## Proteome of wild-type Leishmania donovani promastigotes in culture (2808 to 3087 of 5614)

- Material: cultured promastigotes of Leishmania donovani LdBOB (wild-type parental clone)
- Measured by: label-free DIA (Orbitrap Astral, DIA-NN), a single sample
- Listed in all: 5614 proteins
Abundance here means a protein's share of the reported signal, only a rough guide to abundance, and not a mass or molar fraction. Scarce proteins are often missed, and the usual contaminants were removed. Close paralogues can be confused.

rank	gene name	name	share (ppm)
2808	LDBPK_261180	J domain-containing protein	45
2809	LDBPK_200280	Midasin	45
2810	LDBPK_353550	Uncharacterized protein	45
2811	CGC21_13040	RanBP2-type domain-containing protein	45
2812	LDBPK_110910	ATPase, putative	45
2813	CGC21_31585	Vps52 / Sac2 family protein	45
2814	CGC21_7635	Haloacid dehalogenase-like hydrolase/HAD-hyrolase-like, putative	45
2815	CGC21_37845	Ubiquitin-like domain-containing protein	45
2816	CGC21_33795	DNA topoisomerase	45
2817	CGC21_32085	Glutaredoxin family protein	45
2818	LDBPK_362700	Membrane-bound acid phosphatase	45
2819	CGC21_15830	Uncharacterized protein	45
2820	LDBPK_280970	Hypothetical_protein_conserved	45
2821	CGC21_31985	Uncharacterized protein	45
2822	LDBPK_191480	Mitogen activated protein kinase 4, putative	45
2823	LDBPK_131510	Uncharacterized protein	45
2824	CGC20_15100	Hypothetical_protein_conserved	45
2825	LDBPK_252360	Transmembrane protein	45
2826	CGC20_18395	Hypothetical_protein_conserved	45
2827	CGC21_7785	Con80 domain of Katanin family protein	45
2828	CGC20_2355	Hypothetical_protein_conserved	45
2829	CGC20_16130	Hypothetical_protein_conserved	45
2830	LDBPK_100480	4F5 protein family/Zinc-binding, putative	45
2831	CGC21_20325	rRNA processing family protein	45
2832	LDBPK_251660	Cilia- and flagella-associated protein 251	45
2833	LDBPK_010760	Uncharacterized protein	45
2834	LDBPK_271440	GNAT acetyltransferase family protein	45
2835	CGC20_22830	Qb-SNARE protein, putative	45
2836	LDBPK_140980	Mitochondrial DNA polymerase I protein C, putative	45
2837	CGC21_13775	RNA helicase	45
2838	CGC20_35535	Cilia- and flagella-associated protein 45	45
2839	LDBPK_050550	Cdc2-related kinase, putative	45
2840	LDBPK_131300	WD domain, G-beta repeat family protein	44
2841	CGC20_34615	Hypothetical_protein_conserved	44
2842	CGC20_15025	Cap-specific mRNA (nucleoside-2'-O-)-methyltransferase	44
2843	LDBPK_282270	Cullin 2, putative	44
2844	LDBPK_190680	Kinesin, putative	44
2845	CGC21_5975	Nuclear_transmembrane_protein_putative/GeneDB:Lmj F.35.0840	44
2846	LDBPK_130240	DUF4200 domain-containing protein	44
2847	CGC21_31230	Uncharacterized protein	44
2848	CGC21_8530	Large ribosomal subunit protein uL23m	44
2849	LDBPK_361010	Dynein heavy chain, putative	44
2850	LDBPK_041080	Transcriptional repressor TCF25 family protein	44
2851	LDBPK_354020	Putative zinc finger protein	44
2852	LDBPK_301910	Succinyl-coa:3-ketoacid-coenzyme a transferase-like protein	44
2853	CGC21_36425	T-complex protein 11 family protein	44
2854	CGC20_12760	SelR domain family protein	44
2855	LDBPK_210590	Tetratricopeptide repeat family protein	44
2856	LDBPK_262390	HECT-domain (Ubiquitin-transferase) family protein	44
2857	LDBPK_081080	Guide RNA binding protein, putative	44
2858	LDBPK_160910	Flagellar calcium-binding protein, putative	44
2859	LDBPK_141130	Dynein heavy chain, putative	44
2860	LDBPK_240400	TPR repeat family protein	44
2861	LDBPK_250930	Integral membrane protein	44
2862	LDBPK_230370	Hypothetical_protein_conserved	44
2863	CGC20_20205	MYND finger domain-like protein	44
2864	LDBPK_101210	Hypothetical_protein_conserved	44
2865	LDBPK_240320	Mitochondrial small ribosomal subunit Rsm22, putative	44
2866	CGC21_32120	Phosphatidate cytidylyltransferase	44
2867	LDBPK_150370	Ecotin, putative	44
2868	LDBPK_261470	Transmembrane protein	44
2869	CGC21_31670	ApaG domain-containing protein	44
2870	CGC20_10115	Hypothetical_protein_conserved	44
2871	CGC20_1315	MIP18 family-like domain-containing protein	44
2872	LDBPK_140550	Ion transport protein-like protein	44
2873	CGC20_15380	Ankyrin repeat family protein	44
2874	LDBPK_341570	EAP30/Vps36 family, putative	44
2875	LDBPK_261580	U-box domain-containing protein	44
2876	CGC21_20060	FAD dependent oxidoreductase family protein	44
2877	LDBPK_020200	Phosphoglycan beta 1,3 galactosyltransferase	44
2878	LDBPK_252270	Molybdopterin_guanine_dinucleotide_synthesis_prot ein_B_putative/Pfam:PF03205	44
2879	LDBPK_320040	C3H1-type domain-containing protein	44
2880	CGC21_26705	Rhodanese-like domain containing protein, putative	44
2881	LDBPK_280500	Ubiquitin activating enzyme, putative	44
2882	LDBPK_100850	Uncharacterized protein	44
2883	CGC20_4365	Uncharacterized protein	44
2884	CGC20_19095	Centrin, putative	44
2885	CGC21_29770	WD domain, G-beta repeat family protein	44
2886	LDBPK_230550	Uncharacterized protein	44
2887	CGC21_23060	tRNA(Phe) (4-demethylwyosine(37)-C(7)) aminocarboxypropyltransferase	44
2888	LDBPK_181420	EF-hand domain/EF-hand domain pair, putative	44
2889	CGC20_37670	Methyltransferase, putative	44
2890	LDBPK_010660	HSP70-like protein	43
2891	CGC20_29070	Poly-zinc finger protein 2, putative	43
2892	LDBPK_242190	CID domain-containing protein	43
2893	CGC21_34940	Uncharacterized protein	43
2894	CGC21_9100	BRO1-like domain family protein	43
2895	LDBPK_150840	Uncharacterized protein	43
2896	CGC20_26950	Hypothetical_protein_conserved	43
2897	CGC21_31405	ATP-dependent RNA helicase	43
2898	LDBPK_160070	Peroxisome assembly protein, putative	43
2899	CGC20_8515	BTB/POZ domain family protein	43
2900	CGC20_20650	Hypothetical_protein_conserved	43
2901	CGC21_31015	Pep3/Vps18/deep orange family protein	43
2902	CGC21_16275	Hypothetical_protein_conserved	43
2903	CGC21_13320	DNA mismatch repair protein MSH6, putative	43
2904	LDBPK_311290	p-glycoprotein e	43
2905	CGC20_17085	Hypothetical_protein_conserved	43
2906	CGC21_20600	DUF4200 domain-containing protein	43
2907	LDBPK_320070	Qa-SNARE protein	43
2908	LDBPK_044300	AAA domain family protein	43
2909	CGC20_1445	Hypothetical_protein_conserved	43
2910	LDBPK_310890	Ras-like small GTPases, putative	43
2911	CGC20_31590	Glutaredoxin family protein	43
2912	CGC20_31930	Transmembrane protein, putative	43
2913	LDBPK_190220	Complex 1 protein (LYR family)/Complex1 LYR-like, putative	43
2914	LDBPK_270710	Uncharacterized protein	43
2915	CGC20_21105	Hypothetical_protein_conserved	43
2916	LDBPK_341610	Uncharacterized protein	43
2917	LDBPK_352990	[phosphatase 2A protein]-leucine-carboxy methyltransferase	43
2918	CGC21_30800	Uncharacterized protein	43
2919	CGC21_21635	Dual specificity phosphatase, catalytic domain family protein	43
2920	LDBPK_040020	MMS19 nucleotide excision repair protein	43
2921	LDBPK_302560	ADF-H domain-containing protein	43
2922	LDBPK_130870	AMP deaminase, putative	43
2923	LDBPK_050950	Glutaminyl cyclase, putative	43
2924	CGC21_33375	Uncharacterized protein	43
2925	LDBPK_251970	Proteasome assembly chaperone 3	43
2926	LDBPK_130810	Axonemal dynein light chain family protein	43
2927	CGC21_20145	CRM1 C terminal family protein	43
2928	LDBPK_170630	Uncharacterized protein	43
2929	CGC21_31795	Opioid growth factor receptor (OGFr) conserved domain-containing protein	42
2930	LDBPK_201750	Pentatricopeptide repeat domain family protein	42
2931	LDBPK_100580	Uncharacterized protein	42
2932	LDBPK_170120	adenylate cyclase	42
2933	LDBPK_272100	NLI interacting factor-like phosphatase, putative	42
2934	LDBPK_353410	Death-receptor fusion protein (DUF2428), putative	42
2935	CGC20_10485	Hypothetical_protein_conserved	42
2936	LDBPK_150240	Serine/threonine-protein phosphatase	42
2937	LDBPK_070270	SEC7 domain-containing protein	42
2938	LDBPK_241360	Transport protein particle (TRAPP) component, putative	42
2939	CGC21_14695	t-SNARE coiled-coil homology domain-containing protein	42
2940	LDBPK_010250	Right handed beta helix domain-containing protein	42
2941	CGC21_12450	SET domain family protein	42
2942	LDBPK_332350	Cilia- and flagella-associated protein 91	42
2943	CGC21_9985	Protein kinase domain family protein	42
2944	LDBPK_312190	tRNA ligase phosphodiesterase domain-containing protein	42
2945	CGC20_5645	Hypothetical_protein_conserved	42
2946	LDBPK_330220	Integral membrane protein	42
2947	CGC21_25430	Nucleolar protein 12 (25kDa) family protein	42
2948	LDBPK_211260	Dynein arm light chain, putative	42
2949	LDBPK_101280	Flagellar protofilament ribbon protein-like protein	42
2950	LDBPK_040850	Rhomboid-like protein	42
2951	LDBPK_171510	Inositol-1-monophosphatase	42
2952	LDBPK_330940	Dnaj chaperone-like protein	42
2953	CGC21_10085	Golgi/lysosome glycoprotein 1, putative	42
2954	LDBPK_170940	Hypothetical_protein_conserved	42
2955	LDBPK_362850	Metallo-peptidase, Clan MA(E) Family M41	42
2956	LDBPK_020130	Conserved oligomeric Golgi complex subunit 1	42
2957	LDBPK_362910	Uncharacterized protein	42
2958	LDBPK_181190	Uncharacterized protein	42
2959	LDBPK_010070	BSD domain containing protein, putative	42
2960	LDBPK_010030	Kinesin-like protein	42
2961	CGC21_29020	HTH OST-type domain-containing protein	42
2962	LDBPK_340270	Hypothetical_protein_conserved	42
2963	LDBPK_261840	Uncharacterized protein	42
2964	LDBPK_111320	Flagellar-associated PapD-like family protein	42
2965	CGC21_30700	Uncharacterized protein	42
2966	CGC21_34135	DUF4833 domain-containing protein	42
2967	CGC20_29235	DnaJ domain family protein	42
2968	LDBPK_353310	Peroxin 19	42
2969	CGC20_12555	mitogen-activated protein kinase kinase	42
2970	LDBPK_331880	LisH domain-containing protein	42
2971	LDBPK_302220	Endosomal trafficking protein RME-8, putative	42
2972	CGC21_10755	Component of IIS longevity pathway SMK-1 family protein	42
2973	CGC21_16475	Ssl1-like family protein	41
2974	CGC20_19055	Hypothetical_protein_conserved	41
2975	CGC21_15630	Rib72 protein-like protein	41
2976	CGC20_2055	Hypothetical_protein_conserved	41
2977	CGC21_38315	Uncharacterized protein	41
2978	LDBPK_364140	Uncharacterized protein	41
2979	LDBPK_210200	Uncharacterized protein	41
2980	LDBPK_010460	Integral membrane protein	41
2981	LDBPK_280280	Carbonic anhydrase-like protein	41
2982	LDBPK_050300	Phosphate carrier protein, mitochondrial-like protein	41
2983	LDBPK_231050	Alcohol dehydrogenase, zinc-containing-like protein	41
2984	CGC21_24615	DNA polymerase	41
2985	CGC21_35870	Zinc finger C-x8-C-x5-C-x3-H type (And similar) family protein	41
2986	CGC21_26440	Leucine Rich repeat family protein	41
2987	CGC21_38780	CG1104 protein-like protein	41
2988	CGC21_21560	Uncharacterized protein	41
2989	CGC21_29390	ATP-dependent RNA helicase	41
2990	LDBPK_352530	Uncharacterized protein	41
2991	CGC21_38220	Cns1/TTC4 wheel domain-containing protein	41
2992	CGC21_15775	Serine/threonine-protein phosphatase 4 regulatory subunit 4	41
2993	LDBPK_210660	Uncharacterized protein	41
2994	LDBPK_350700	Tetratricopeptide repeat family protein	41
2995	LDBPK_090660	Glucosidase II beta subunit-like family protein	41
2996	CGC20_39555	Probable Zinc-ribbon domain-containing protein	41
2997	LDBPK_281590	Target SNARE, putative	41
2998	CGC21_37350	Uncharacterized protein	41
2999	CGC21_3270	Transmembrane protein 135 N-terminal domain-containing protein	41
3000	CGC21_10850	Uncharacterized protein	41
3001	LDBPK_332730	Uncharacterized protein	41
3002	LDBPK_292690	Uncharacterized protein	41
3003	CGC21_18005	CWF21 domain-containing protein	41
3004	CGC20_36380	Proteasome 26S non-ATPase subunit 9, putative	41
3005	LDBPK_324010	Uncharacterized protein	41
3006	CGC21_34900	Rubisco LSMT substrate-binding family protein	41
3007	LDBPK_241850	Fatty acid transporter protein-like protein	41
3008	CGC21_9010	Tetratricopeptide repeat protein 29	41
3009	LDBPK_262570	Uncharacterized protein	41
3010	LDBPK_040390	Uncharacterized protein	41
3011	LDBPK_051090	Double-strand-break repair protein rad21 homolog, putative	41
3012	LDBPK_110380	DUF2779 domain-containing protein	41
3013	CGC21_28505	Fungal lipase-like domain-containing protein	41
3014	LDBPK_080080	Probable eukaryotic initiation factor 4A	41
3015	CGC21_1900	Hypothetical_protein_conserved	41
3016	LDBPK_230670	Galactose oxidase, central domain family protein	41
3017	LDBPK_261500	Alpha/beta hydrolase family, putative	41
3018	CGC21_25495	tRNA pseudouridine synthase family protein	41
3019	LDBPK_271660	Tubulin cofactor C domain-containing protein 1, putative	41
3020	CGC20_18520	Cyclophilin 3, putative	40
3021	LDBPK_365150	Calponin homology (CH) domain containing protein, putative	40
3022	CGC21_19220	Vacuolar protein-sorting-associated protein 36	40
3023	CGC20_39695	RNA recognition motif family protein	40
3024	LDBPK_323280	ATP-binding cassette protein subfamily B, member 3, putative	40
3025	LDBPK_360100	Uncharacterized protein	40
3026	LDBPK_201600	TBC1 domain family member 20/GTPase, putative	40
3027	CGC20_37290	Hypothetical_protein_conserved	40
3028	CGC21_28710	Uncharacterized protein	40
3029	CGC21_29190	Uncharacterized protein	40
3030	LDBPK_341440	BCS1 N terminal/ATPase family associated with various cellular activities (AAA), putative	40
3031	LDBPK_200310	Protein-serine/threonine kinase	40
3032	LDBPK_282500	Cactus-binding C-terminus of cactin protein, putative	40
3033	LDBPK_050560	MSP domain-containing protein	40
3034	CGC20_10585	phosphatidylinositol N-acetylglucosaminyltransferase	40
3035	CGC21_12305	BT1 family/MFS/sugar transport protein, putative	40
3036	CGC21_4410	Ferrochelatase family protein	40
3037	LDBPK_210430	Rtr1/RPAP2 family, putative	40
3038	LDBPK_130540	Palmitoyltransferase	40
3039	CGC20_35905	Thymidylate kinase family protein	40
3040	LDBPK_231600	Uncharacterized protein	40
3041	CGC20_15605	Hypothetical_protein_conserved	40
3042	CGC21_32230	ELMO/CED-12 family protein	40
3043	CGC21_27930	Nucleoporin	40
3044	LDBPK_351510	NLI interacting factor-like phosphatase family protein	40
3045	CGC21_20565	DUF4201 domain-containing protein	40
3046	CGC20_33625	DnaJ domain containing protein, putative	40
3047	LDBPK_340830	Serine/threonine-protein phosphatase	40
3048	CGC20_13675	Calmodulin-like protein	40
3049	LDBPK_303280	Hypothetical_protein_conserved	40
3050	LDBPK_191470	Pre-RNA processing PIH1/Nop17, putative	40
3051	LDBPK_200960	Probable Zinc-ribbon domain-containing protein	40
3052	LDBPK_181020	Uncharacterized protein	40
3053	LDBPK_130630	Calcium-activated chloride channel, putative	40
3054	CGC21_9260	Uncharacterized protein	40
3055	LDBPK_322590	Mitochondrial RNA binding complex 1 subunit, putative	40
3056	LDBPK_030090	Cytochrome c oxidase assembly protein, putative	40
3057	CGC21_14535	CHAP domain family protein	40
3058	LDBPK_342580	Methyltransferase-like protein	40
3059	LDBPK_130470	WD domain, G-beta repeat family protein	40
3060	CGC21_13105	non-specific serine/threonine protein kinase	40
3061	LDBPK_352110	Uncharacterized protein	40
3062	LDBPK_060730	C2 domain/Ankyrin repeats (3 copies)/Ankyrin repeat, putative	39
3063	CGC20_22460	Hypothetical_protein_conserved	39
3064	CGC21_24945	Uncharacterized protein	39
3065	LDBPK_260700	Uncharacterized protein	39
3066	CGC21_0515	Endonuclease/Exonuclease/phosphatase family protein	39
3067	LDBPK_342560	GPI transamidase subunit 16, putative	39
3068	CGC21_37180	PWWP domain family protein	39
3069	CGC20_6385	Mitogen-activated protein kinase 5, putative	39
3070	LDBPK_311590	Hypothetical_protein_conserved	39
3071	CGC21_1275	RING-type E3 ubiquitin transferase	39
3072	LDBPK_260090	Uncharacterized protein	39
3073	CGC21_11220	CRAL/TRIO domain family protein	39
3074	CGC21_34565	Peroxidase family protein	39
3075	LDBPK_170140	adenylate cyclase	39
3076	LDBPK_160400	Xrn1 N-terminal domain-containing protein	39
3077	CGC21_24610	WD domain, G-beta repeat family protein	39
3078	LDBPK_211060	DUF4042 domain-containing protein	39
3079	LDBPK_282250	Glycerophosphoryl diester phosphodiesterase, putative	39
3080	CGC21_8115	Diacylglycerol kinase	39
3081	CGC21_16480	SET domain family protein	39
3082	CGC21_13225	Succinate-semialdehyde dehydrogenase, mitochondrial	39
3083	LDBPK_251060	Dehydrogenase-like protein	39
3084	LDBPK_221160	Flagellar attachment zone protein 1 conserved domain-containing protein	39
3085	CGC21_33945	Ferredoxin NADP+ reductase-like protein	39
3086	CGC21_27465	Bardet-Biedl syndrome 5 protein	39
3087	LDBPK_241810	Aminomethyltransferase_folate-binding_domain/Glyc ine_cleavage_T-protein_C-inal_barrel_domain_containing_prot ein_putative/Pfam:PF01571/Pfam:PF08669	39